**Tenofovir**

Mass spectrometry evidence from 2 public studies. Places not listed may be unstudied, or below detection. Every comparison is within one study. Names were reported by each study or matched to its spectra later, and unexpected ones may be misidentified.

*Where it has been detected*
- blood plasma (Homo sapiens)	1 study
- intestinal lumen (Homo sapiens)	1 study
- stool (Homo sapiens)	1 study